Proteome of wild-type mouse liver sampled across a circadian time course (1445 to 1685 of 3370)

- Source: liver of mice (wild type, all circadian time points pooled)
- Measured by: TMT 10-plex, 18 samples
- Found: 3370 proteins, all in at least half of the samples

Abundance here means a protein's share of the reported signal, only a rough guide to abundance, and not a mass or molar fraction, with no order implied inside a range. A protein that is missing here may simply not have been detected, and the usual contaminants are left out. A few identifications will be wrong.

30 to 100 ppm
- Aacs (Acetoacetyl-CoA synthetase)
- Abhd6 (Monoacylglycerol lipase ABHD6)
- Acacb (Acetyl-CoA carboxylase 2)
- Acin1 (Apoptotic chromatin condensation inducer in the nucleus)
- Acnat1/Acnat2 (Acyl-coenzyme A amino acid N-acyltransferase 1)
- Acot8 (Acyl-coenzyme A thioesterase 8)
- Acp5 (Tartrate-resistant acid phosphatase type 5)
- Adipoq (Adiponectin)
- Agk (Acylglycerol kinase, mitochondrial)
- Alad (Delta-aminolevulinic acid dehydratase)
- Als2 (Alsin)
- Ap1b1 (AP-1 complex subunit beta-1)
- Ap2a1 (AP-2 complex subunit alpha-1)
- Ap2s1 (AP-2 complex subunit sigma)
- Apoa5 (Apolipoprotein A-V)
- Arf4 (ADP-ribosylation factor 4)
- Arl1 (ADP-ribosylation factor-like protein 1)
- Arl8b (ADP-ribosylation factor-like protein 8B)
- Arpc1b (Actin-related protein 2/3 complex subunit 1B)
- Arpc5 (Actin-related protein 2/3 complex subunit 5)
- Atl2 (Atlastin-2)
- Atp6v1d (V-type proton ATPase subunit D)
- Atp6v1e1 (V-type proton ATPase subunit E 1)
- Baiap2 (BAR/IMD domain-containing adapter protein 2)
- Banf1 (Barrier-to-autointegration factor)
- Bcs1l (Mitochondrial chaperone BCS1)
- Bola3 (BolA-like protein 3)
- C1ra/C1rb (Complement C1r-A subcomponent)
- Ca2 (Carbonic anhydrase 2)
- Cand1 (Cullin-associated NEDD8-dissociated protein 1)
- Cavin1 (Caveolae-associated protein 1)
- Cavin2 (Caveolae-associated protein 2)
- Cd9 (CD9 antigen)
- Clec4f (C-type lectin domain family 4 member F)
- Clint1 (Clathrin interactor 1)
- Clpb (Mitochondrial disaggregase)
- Cnn3 (Calponin-3)
- Cobll1 (Cordon-bleu protein-like 1)
- Cops4 (COP9 signalosome complex subunit 4)
- Coq3 (Ubiquinone biosynthesis O-methyltransferase, mitochondrial)
- Cotl1 (Coactosin-like protein)
- Cpne1 (Copine-1)
- Ctsh (Pro-cathepsin H)
- Ctsl (Procathepsin L)
- Cyp4a10 (Cytochrome P450 4A10)
- Dad1 (Dolichyl-diphosphooligosaccharide--protein glycosyltransferase subunit DAD1)
- Dcxr (L-xylulose reductase)
- Ddah1 (N(G),N(G)-dimethylarginine dimethylaminohydrolase 1)
- Ddx17 (Probable ATP-dependent RNA helicase DDX17)
- Derl1 (Derlin-1)
- Dgat1 (Diacylglycerol O-acyltransferase 1)
- Dhx15 (ATP-dependent RNA helicase DHX15)
- Dkc1 (H/ACA ribonucleoprotein complex subunit DKC1)
- Dlg1 (Disks large homolog 1)
- Dnajc19 (Mitochondrial import inner membrane translocase subunit TIM14)
- Dnpep (Aspartyl aminopeptidase)
- Dpyd (Dihydropyrimidine dehydrogenase [NADP(+)])
- Dynll2 (Dynein light chain 2, cytoplasmic)
- Ebp (3-beta-hydroxysteroid-Delta(8),Delta(7)-isomerase)
- Ecsit (Evolutionarily conserved signaling intermediate in Toll pathway, mitochondrial)
- Eif3e (Eukaryotic translation initiation factor 3 subunit E)
- Eif3j1/Eif3j2 (Eukaryotic translation initiation factor 3 subunit J-A)
- Eif4h (Eukaryotic translation initiation factor 4H)
- Eif5 (Eukaryotic translation initiation factor 5)
- Elavl1 (ELAV-like protein 1)
- Elob (Elongin-B)
- Epb41l2 (Band 4.1-like protein 2)
- Erh (Enhancer of rudimentary homolog)
- Erlec1 (Endoplasmic reticulum lectin 1)
- Erlin1 (Erlin-1)
- Ero1a (ERO1-like protein alpha)
- Ewsr1 (RNA-binding protein EWS)
- F11r (Junctional adhesion molecule A)
- Fen1 (Flap endonuclease 1)
- Fermt2 (Fermitin family homolog 2)
- Fetub (Fetuin-B)
- Flot1 (Flotillin-1)
- Fmo2 (Dimethylaniline monooxygenase [N-oxide-forming] 2)
- Fndc3a (Fibronectin type-III domain-containing protein 3A)
- Fth1 (Ferritin heavy chain)
- Fus (RNA-binding protein FUS)
- Fxr1 (RNA-binding protein FXR1)
- G3bp2 (Ras GTPase-activating protein-binding protein 2)
- Gatm (Glycine amidinotransferase, mitochondrial)
- Gbf1 (Golgi-specific brefeldin A-resistance guanine nucleotide exchange factor 1)
- Gclm (Glutamate--cysteine ligase regulatory subunit)
- Gcsh (Glycine cleavage system H protein, mitochondrial)
- Ghitm (Growth hormone-inducible transmembrane protein)
- Gimap4 (GTPase IMAP family member 4)
- Gk (Glycerol kinase)
- Gnas (Guanine nucleotide-binding protein G(s) subunit alpha isoforms short)
- Gne (Bifunctional UDP-N-acetylglucosamine 2-epimerase/N-acetylmannosamine kinase)
- Golim4 (Golgi integral membrane protein 4)
- Gorasp2 (Golgi reassembly-stacking protein 2)
- Gpt (Alanine aminotransferase 1)
- Gsta1/Gsta2 (Glutathione S-transferase A1)
- Habp2 (Factor VII-activating protease)
- Hdgf (Hepatoma-derived growth factor)
- Hexa (Beta-hexosaminidase subunit alpha)
- Hm13 (Signal peptide peptidase)
- Hmox2 (Heme oxygenase 2)
- Hnrnpa1 (Heterogeneous nuclear ribonucleoprotein A1)
- Hpn (Serine protease hepsin)
- Hsph1 (Heat shock protein 105 kDa)
- Iah1 (Isoamyl acetate-hydrolyzing esterase 1 homolog)
- Ide (Insulin-degrading enzyme)
- Il1rap (Interleukin-1 receptor accessory protein)
- Ilvbl (2-hydroxyacyl-CoA lyase 2)
- Insr (Insulin receptor)
- Isca2 (Iron-sulfur cluster assembly 2 homolog, mitochondrial)
- Itgb2 (Integrin beta-2)
- Itpr2 (Inositol 1,4,5-trisphosphate-gated calcium channel ITPR2)
- Khdrbs1 (KH domain-containing, RNA-binding, signal transduction-associated protein 1)
- Khsrp (Far upstream element-binding protein 2)
- Lamb2 (Laminin subunit beta-2)
- Lmf1 (Lipase maturation factor 1)
- Lpcat3 (Lysophospholipid acyltransferase 5)
- Lss (Lanosterol synthase)
- Macf1 (Microtubule-actin cross-linking factor 1, isoforms 1/2/3/4)
- Macrod1 (ADP-ribose glycohydrolase MACROD1)
- Magt1 (Dolichyl-diphosphooligosaccharide--protein glycosyltransferase subunit MAGT1)
- Map4 (Microtubule-associated protein 4)
- Mgll (Monoglyceride lipase)
- Mme (Neprilysin)
- Mprip (Myosin phosphatase Rho-interacting protein)
- Mrpl19 (Large ribosomal subunit protein bL19m)
- Mrpl45 (Large ribosomal subunit protein mL45)
- Mrpl46 (Large ribosomal subunit protein mL46)
- Mrpl50 (Large ribosomal subunit protein mL50)
- Mrpl55 (Large ribosomal subunit protein mL55)
- Mrpl9 (Large ribosomal subunit protein bL9m)
- Mrps12 (Small ribosomal subunit protein uS12m)
- Mrps15 (Small ribosomal subunit protein uS15m)
- Mrps25 (Small ribosomal subunit protein mS25)
- Mtdh (Protein LYRIC)
- Mthfs (5-formyltetrahydrofolate cyclo-ligase)
- Myh14 (Myosin-14)
- Nars1 (Asparagine--tRNA ligase, cytoplasmic)
- Ndufa11 (NADH dehydrogenase [ubiquinone] 1 alpha subcomplex subunit 11)
- Ndufa3 (NADH dehydrogenase [ubiquinone] 1 alpha subcomplex subunit 3)
- Ndufaf1 (Complex I intermediate-associated protein 30, mitochondrial)
- Nln (Neurolysin, mitochondrial)
- Nolc1 (Nucleolar and coiled-body phosphoprotein 1)
- Nt5c (5'(3')-deoxyribonucleotidase, cytosolic type)
- Ola1 (Obg-like ATPase 1)
- Opa3 (Optic atrophy 3 protein homolog)
- Oxnad1 (Oxidoreductase NAD-binding domain-containing protein 1)
- Pacsin2 (Protein kinase C and casein kinase substrate in neurons protein 2)
- Pals2 (Protein PALS2)
- Paqr9 (Membrane progesterone receptor epsilon)
- Pcbd1 (Pterin-4-alpha-carbinolamine dehydratase)
- Pcbp2/Pcbp3 (Poly(rC)-binding protein 2)
- Pdk1 ([Pyruvate dehydrogenase (acetyl-transferring)] kinase isozyme 1, mitochondrial)
- Pebp1 (Phosphatidylethanolamine-binding protein 1)
- Pfkfb1 (6-phosphofructo-2-kinase/fructose-2,6-bisphosphatase 1)
- Pfn1 (Profilin-1)
- Pgam5 (Serine/threonine-protein phosphatase PGAM5, mitochondrial)
- Pkp2 (Plakophilin-2)
- Pls3 (Plastin-3)
- Plvap (Plasmalemma vesicle-associated protein)
- Pnpla8 (Calcium-independent phospholipase A2-gamma)
- Ppid (Peptidyl-prolyl cis-trans isomerase D)
- Ppox (Protoporphyrinogen oxidase)
- Ppp1cb (Serine/threonine-protein phosphatase PP1-beta catalytic subunit)
- Prpf19 (Pre-mRNA-processing factor 19)
- Psma1 (Proteasome subunit alpha type-1)
- Psma3 (Proteasome subunit alpha type-3)
- Psmb6 (Proteasome subunit beta type-6)
- Psme1 (Proteasome activator complex subunit 1)
- Ptbp3 (Polypyrimidine tract-binding protein 3)
- Ptcd3 (Small ribosomal subunit protein mS39)
- Ptk2 (Focal adhesion kinase 1)
- Ptms (Parathymosin)
- Pttg1ip (Pituitary tumor-transforming gene 1 protein-interacting protein)
- Pxmp2 (Peroxisomal membrane protein 2)
- Q91V76 (Ester hydrolase C11orf54 homolog)
- Rab9a (Ras-related protein Rab-9A)
- Rbm39 (RNA-binding protein 39)
- Rbpms2 (RNA-binding protein with multiple splicing 2)
- Rnf40/Rnf20 (E3 ubiquitin-protein ligase BRE1B)
- Rpl29 (Large ribosomal subunit protein eL29)
- Rpl37 (Large ribosomal subunit protein eL37)
- Rps28 (Small ribosomal subunit protein eS28)
- Rps29 (Small ribosomal subunit protein uS14)
- Rras (Ras-related protein R-Ras)
- Rsu1 (Ras suppressor protein 1)
- Rtn4 (Reticulon-4)
- Ruvbl2 (RuvB-like 2)
- S100a10 (Protein S100-A10)
- Sar1a (Small COPII coat GTPase SAR1A)
- Sco1 (Protein SCO1 homolog, mitochondrial)
- Sdf2 (Stromal cell-derived factor 2)
- Sdhc (Succinate dehydrogenase cytochrome b560 subunit, mitochondrial)
- Sec13 (Protein SEC13 homolog)
- Sec14l4 (SEC14-like protein 4)
- Sec24c (SEC24 homolog C, COPII coat complex component)
- Septin11 (Septin-11)
- Septin9 (Septin-9)
- Serpina1b (Alpha-1-antitrypsin 1-2)
- Serpinb6 (Serpin B6)
- Sf3a1 (Splicing factor 3A subunit 1)
- Sf3b3 (Splicing factor 3B subunit 3)
- Shmt1 (Serine hydroxymethyltransferase, cytosolic)
- Sirt5 (NAD-dependent protein deacylase sirtuin-5, mitochondrial)
- Slc35d1 (Nucleotide sugar transporter SLC35D1)
- Slc3a2 (Amino acid transporter heavy chain SLC3A2)
- Slc67a1 (Solute carrier family 22 member 18)
- Slco2b1 (Solute carrier organic anion transporter family member 2B1)
- Smc3 (Structural maintenance of chromosomes protein 3)
- Snrpb/Snrpn (Small nuclear ribonucleoprotein-associated protein B)
- Snx3 (Sorting nexin-3)
- Snx5 (Sorting nexin-5)
- Srr (Serine racemase)
- Srrt (Serrate RNA effector molecule homolog)
- Strap (Serine-threonine kinase receptor-associated protein)
- Stxbp3 (Syntaxin-binding protein 3)
- Tapbpl (Tapasin-related protein)
- Tars2 (Threonine--tRNA ligase, mitochondrial)
- Tbrg4 (FAST kinase domain-containing protein 4)
- Tdo2 (Tryptophan 2,3-dioxygenase)
- Tex264 (Testis-expressed protein 264 homolog)
- Tfg (PB1 domain-containing protein)
- Tgfbi (Transforming growth factor-beta-induced protein ig-h3)
- Them4 (Acyl-coenzyme A thioesterase THEM4)
- Tm9sf2 (Transmembrane 9 superfamily member 2)
- Tmbim6 (Bax inhibitor 1)
- Tns1 (Tensin-1)
- Tomm5 (Mitochondrial import receptor subunit TOM5 homolog)
- Tor1aip1 (Torsin-1A-interacting protein 1)
- Trim28 (Transcription intermediary factor 1-beta)
- Trpv3 (Transient receptor potential cation channel subfamily V member 3)
- Ttn (Titin)
- Ube2n (Ubiquitin-conjugating enzyme E2 N)
- Ufsp2 (Ufm1-specific protease 2)
- Ugt1a6 (UDP-glucuronosyltransferase 1A6)
- Usp10 (Ubiquitin carboxyl-terminal hydrolase 10)
- Usp5 (Ubiquitin carboxyl-terminal hydrolase 5)
- Vti1b (Vesicle transport through interaction with t-SNAREs homolog 1B)
- Wdr1 (WD repeat-containing protein 1)
- Yars1 (Tyrosine--tRNA ligase, cytoplasmic)
- Ywhag (14-3-3 protein gamma)